E3 ubiquitin-protein ligase HERC2 (Herc2), Mus musculus [Q4U2R1]

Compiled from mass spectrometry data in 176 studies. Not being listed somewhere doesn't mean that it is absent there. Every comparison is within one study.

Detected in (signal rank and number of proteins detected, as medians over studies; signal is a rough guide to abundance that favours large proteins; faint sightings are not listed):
• small intestine	no. 69 of 6900 (1 study)
• cortical GFP-negative cells	no. 170 of 3200 (1 study)
• NSC-34 cells	no. 390 of 6300 (1 study)
• N9 microglia	no. 480 of 6300 (1 study)
• cortical astrocytes	no. 640 of 6500 (1 study)
• mast cells	no. 700 of 6600 (1 study)
• spermatocytes	no. 860 of 7000 (1 study)
• cortical neurons	no. 770 of 5500 (4 studies, 380 to 2400)
• B16-F10 cells	no. 1000 of 7400 (1 study)
• embryo head	no. 1300 of 7400 (1 study)
• cortical neurons (Mus musculus with West Nile virus)	no. 1100 of 4800 (1 study)
• spermatogonia	no. 1300 of 5900 (2 studies, 980 to 1600)
• MH22a cells	no. 1400 of 6300 (1 study)
• thymus	no. 1600 of 8000 (1 study)
• cardiac outflow tract	no. 1400 of 6200 (1 study)
• glomerulus	no. 1400 of 6200 (2 studies, 1200 to 1800)
• bEnd.3 cells	no. 1400 of 5600 (1 study)
• ML-1 cells	no. 1600 of 7000 (1 study)
• fetal liver HSPCs	no. 1100 of 3300 (1 study)
• pelvis	no. 1600 of 6100 (1 study)
• femur	no. 1700 of 6200 (1 study)
• forearm bone	no. 1800 of 6400 (1 study)
• reticulocytes	no. 1100 of 2500 (1 study)
• primary neurons	no. 2200 of 9200 (1 study)
• Hoxb8-derived macrophages	no. 1600 of 4300 (1 study)
• calvaria	no. 1600 of 4600 (1 study)
• activated CD4+ T cells	no. 1700 of 4600 (2 studies, 1500 to 1900)
• RAW264.7 cells (Mus musculus with Streptococcus suis)	no. 1400 of 2800 (1 study)
• gastruloids	no. 2000 of 5000 (1 study)
• adipose tissue	no. 2300 of 6500 (1 study)
• Neuro-2a cells	no. 2400 of 6900 (3 studies, 1700 to 3000)
• neocortex	no. 2100 of 5100 (1 study)
• Th17 cells	no. 2300 of 6000 (1 study)
• proximal colon	no. 2300 of 5900 (1 study)
• T cells	no. 2600 of 7400 (1 study)
• round spermatids	no. 2400 of 6100 (2 studies, 1300 to 3500)
• testis	no. 2600 of 6600 (6 studies, 230 to 6900)
• glomeruli	no. 3200 of 9700 (1 study)
• retina	no. 2700 of 6500 (2 studies, 2300 to 3000)
• kidney	no. 3000 of 7900 (5 studies, 1300 to 5000)
• brain	no. 2800 of 6900 (12 studies, middle half 1700 to 3600)
• E0771 cells	no. 2600 of 6000 (1 study)
• blood progenitor cells	no. 3100 of 8300 (1 study)
• Th2 cells	no. 3000 of 7200 (2 studies, 2400 to 3600)
• bone marrow-derived macrophages	no. 3100 of 7800 (1 study)
• thalamus	no. 3300 of 8800 (1 study)
• skeletal muscle	no. 2900 of 6200 (2 studies, 760 to 5000)
• embryonic stem cells	no. 2800 of 5500 (14 studies, middle half 2200 to 3200)
• colon epithelial cells	no. 3200 of 7300 (2 studies, 1900 to 4500)
• distal colon	no. 2900 of 6000 (1 study)
• NIH-3T3 cells	no. 3000 of 6200 (4 studies, 2500 to 4000)
• ileum	no. 3000 of 6100 (1 study)
• mIMCD3 cells	no. 2900 of 5500 (1 study)
• late 1-cell embryo	no. 2800 of 5200 (2 studies, 2800 to 2900)
• heart left ventricle	no. 2800 of 5000 (1 study)
• spleen	no. 3500 of 7500 (5 studies, 380 to 5300)
• embryo	no. 3000 of 5400 (2 studies, 3000 to 3100)
• anterior presomitic mesoderm	no. 3600 of 7500 (1 study)
• MII oocytes	no. 3000 of 5200 (2 studies, 3000 to 3100)
• liver	no. 3600 of 7300 (10 studies, middle half 2400 to 4700)
• lymph node T cells	no. 3500 of 7000 (1 study)
• somites	no. 3600 of 7500 (1 study)
• dorsal root ganglion	no. 4000 of 8800 (2 studies, 3300 to 4800)
• head	no. 3300 of 5800 (1 study)
• posterior presomitic mesoderm	no. 3800 of 7400 (1 study)
• Hepa 1-6 cells	no. 3900 of 7800 (1 study)
• embryonic fibroblasts	no. 3600 of 6700 (11 studies, middle half 3200 to 4400)
• IMG microglial cells	no. 4100 of 8300 (1 study)
• sperm	no. 3100 of 4700 (2 studies, 2900 to 3300)
• CD8+ T cells	no. 3700 of 6800 (5 studies, 2600 to 4500)
• MIN6 cells	no. 4200 of 8300 (1 study)
• heart	no. 3500 of 6000 (2 studies, 2500 to 4600)
• Ba/F3 cells	no. 3400 of 5300 (2 studies, 3200 to 3500)
• colon epithelium (Mus musculus with Citrobacter rodentium)	no. 3700 of 6300 (1 study)
• spinal cord neural stem cells	no. 3400 of 5400 (1 study)
• tenocytes	no. 3800 of 6200 (1 study)
• spinal cord macrophages	no. 4400 of 8400 (1 study)
• cerebral cortex	no. 4000 of 6700 (4 studies, 2100 to 4500)
• lung	no. 4600 of 8800 (4 studies, 2700 to 6600)
• microglia	no. 4100 of 6700 (2 studies, 3900 to 4200)
• hippocampal neurons	no. 4500 of 8000 (1 study)
• kidney glomerulus	no. 4700 of 8800 (1 study)
• bone marrow	no. 4500 of 7600 (2 studies, 3500 to 5500)
• mini-oocytes	no. 4000 of 6000 (1 study)
• cancer-associated fibroblasts	no. 3800 of 5500 (1 study)
• LM3 cells	no. 3900 of 5800 (1 study)
• C2C12 cells	no. 4400 of 7200 (1 study)
• fibroblasts	no. 4700 of 7900 (1 study)
• muscle stem cells	no. 4400 of 6900 (1 study)
• hepatoma cells	no. 5000 of 8600 (1 study)
• RAW264.7 cells	no. 4300 of 6200 (1 study)
• gonadal white adipocytes	no. 4800 of 7600 (1 study)
• prefrontal cortex	no. 4400 of 6400 (1 study)
• podocytes	no. 4900 of 7400 (1 study)
• pluripotent stem cells	no. 4800 of 7000 (1 study)
• CD4+ T cells	no. 4800 of 7100 (2 studies)
• intestinal epithelial cells	no. 4900 of 7300 (1 study)
• colon	no. 5500 of 8700 (2 studies, 5100 to 6000)
• stomach	no. 5300 of 7700 (2 studies, 4700 to 5800)
• mammary xenograft tumor (Homo sapiens with Mus musculus)	no. 5700 of 8300 (1 study)
• pancreatic islets	no. 5800 of 8500 (2 studies, 5800 to 5900)

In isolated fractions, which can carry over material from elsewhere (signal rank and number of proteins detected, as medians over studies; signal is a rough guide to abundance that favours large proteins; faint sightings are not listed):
• neocortex, 80S ribosomes	no. 200 of 2200 (1 study)
• cerebellum, synaptic membranes	no. 230 of 3000 (1 study)
• prefrontal cortex, synaptic membranes	no. 370 of 3100 (1 study)
• testis, 80S ribosomes	no. 250 of 1300 (1 study)
• hippocampus, synaptic membranes	no. 370 of 2900 (1 study)
• striatum, synaptic membranes	no. 390 of 3000 (1 study)
• epiblast stem cells, chromatin	no. 540 of 4000 (1 study)
• neocortex, polysomes	no. 450 of 2000 (1 study)
• dermal microvascular endothelial cells, extracellular vesicles	no. 790 of 3300 (1 study)
• early differentiated embryonic stem cells, chromatin	no. 1100 of 4200 (1 study)
• bone marrow, cytoplasm	no. 1700 of 7300 (1 study)
• cerebral cortex, synaptoneurosomes	no. 2200 of 8600 (1 study)
• hippocampus, cytosol	no. 2300 of 7800 (1 study)
• cerebral cortex, synaptosomes	no. 2400 of 8100 (1 study)

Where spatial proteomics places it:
• cytoplasm	liver

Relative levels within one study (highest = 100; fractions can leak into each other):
• dorsal root ganglion 100, sciatic nerve 83, dorsal spinal cord 53, paw skin 14
• fractions of 4T1 cells: motile vesicles 100, small extracellular vesicles 47, 2800 g pellet 25, blebbisomes 18, down to large extracellular vesicles 17

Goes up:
• activated vs naive, in primary B cells from mouse lymph nodes: 10x (n=3)
• LPS and IL-4 (24 h) vs naive, in CD19+ B cells sorted from lymph nodes of adult C57BL/6 mice: 2.3x (n=3)
• anti-CD40 + IL-4 (40 h) vs naive, in B cells purified from lymph nodes of adult C57BL/6 mice: 2.9x (n=3)
• anti-IgM + anti-CD40 (40 h) vs naive, in B cells purified from lymph nodes of adult C57BL/6 mice: 2.9x (n=3)
• anti-IgM + anti-CD40 + IL-4 (40 h) vs naive, in B cells purified from lymph nodes of adult C57BL/6 mice: 4.2x (n=3)
• anti-IgM + IL-4 (40 h) vs naive, in B cells purified from lymph nodes of adult C57BL/6 mice: 4.6x (n=3)
• CD3/CD28 activation for 48 h vs non-stimulated, empty vector, in primary CD4+ T cells from mice transduced with an empty vector: 1.6x (n=4)
• CD3/CD28 stimulation for 48 h vs not stimulated, Foxk1 knockout, in CD8+ T cells from wild-type mice: 2.9x (n=4)
• DSS colitis day 10 vs healthy, in decellularized extracellular matrix of colon from mice: 2.7x (n=5)
• DSS colitis day 38 vs healthy, in decellularized extracellular matrix of colon from mice: 3.4x (n=5)
• DSS colitis day 80 vs healthy, in decellularized extracellular matrix of colon from mice: 2.5x (n=5)
• wild-type C. rodentium-attached cells (6 dpi) vs uninfected, in EpCAM+ colonic epithelial cells sorted from distal colon of C57BL/6 mice: 1.4x (n=3)
• CRM12 C. rodentium-attached cells (6 dpi) vs uninfected, in EpCAM+ colonic epithelial cells sorted from distal colon of C57BL/6 mice: 1.5x (n=3)
• wild-type Citrobacter rodentium infection vs uninfected, in intestinal epithelial cells isolated from the colon of mice: 1.3x (n=2)
• NPLC0393 vs no NPLC0393, both with CCl4, in liver of male C57BL/6 mice: 1.4x (n=3)
• Neisseria OMVs (50 µg/mL, 24 h) vs PBS, in mouse macrophages in culture: 2.3x (n=3)
• Erk1 R84H vs wild-type Erk1, day 3, in NIH3T3 mouse fibroblast stable clones expressing human Erk1: 1.6x (n=3)
• postnatal day 5 vs day 2, in oocytes isolated from mouse ovaries: 1.9x (n=6)

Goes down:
• quizartinib (24 h) vs untreated, in mouse Ba/F3 cells expressing FLT3-ITD with the insertion in the juxtamembrane domain: 1.8x (n=4)
• 2iL to serum/LIF for 1 day vs 2iL, in mouse E14Tg2a embryonic stem cells: quantified only in 2iL ground state (n=3)
• 6-AN/Cys@ZIF-8 (24 h) vs untreated, in mouse Hepa1-6 hepatoma cells: 1.5x (n=4)
• late 2-cell embryo vs late 1-cell embryo, in mouse oocytes and preimplantation embryos: 1.7x (n=3)
• CCl4 vs olive oil control, in liver of male C57BL/6 mice: 1.4x (n=3)
• Ube2h conditional knockout (Vav1-Cre) vs wild type, in sorted blood reticulocytes of mice: 1.4x (n=3)
• anti-IL-17RA antibody vs vehicle gel, both with imiquimod, in back skin of adult mice: 1.6x (n=6)
• 4 weeks vs 1 week of age, in spleen of C57BL/6J mice: 1.7x (n=10)

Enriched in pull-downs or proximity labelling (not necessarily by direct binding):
• FLAG-Eif4a2 PTC pull-down vs empty FLAG vector, in anti-FLAG pull-downs from Eif4a2-knockout mouse embryonic stem cells: quantified only in Eif4a2 PTC (n=3)
• Biotin-pd7SK pull-down vs scrambled Biotin-scr control, in streptavidin pull-downs with biotinylated RNA oligonucleotides from lysate of mouse NSC-34 cells: 4.9x (n=3)
• KLF5 antibody pull-down vs IgG control, in anti-KLF5 and control IgG immunoprecipitations from mouse trophoblast stem cells: quantified only in TSC KLF5 (n=3)

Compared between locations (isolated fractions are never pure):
• MoVes vs small EVs, in extracellular vesicles from mouse 4T1 breast cancer cells: 2.4x higher (n=3)
• MoVes vs large EVs, in extracellular vesicles from mouse 4T1 breast cancer cells: 5.1x higher (n=3)
• GFP-positive interneurons vs GFP-negative cells, both from sham mice, in Mus musculus: 2.4x higher (n=6)
• dorsal spinal cord vs dorsal root ganglia, in Mus musculus: 1.9x lower (n=6)
• liver vs brain, in Mus musculus: 2.1x higher (n=2)
• nucleus vs whole cell input, in mouse neural stem cells: 1.9x higher (n=4)

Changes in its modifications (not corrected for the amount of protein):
• S1367 phosphorylation (Q4U2R1): TNF vs untreated, both insulin-stimulated, in mouse 3T3-L1 adipocytes differentiated in culture: 1.7x lower (n=4)
• S1566 phosphorylation (Q4U2R1): HBSS starvation (1 h) vs fed DMEM, in ULK1-re-expressing cells, in ULK1/ULK2 double knockout mouse embryonic fibroblasts: 1.6x higher (n=5)
• T1945 phosphorylation (Q4U2R1): ruxolitinib and EPO vs EPO alone, wild-type JAK2, in mouse Ba/F3 pro-B cells expressing JAK2: 1.6x higher (n=4)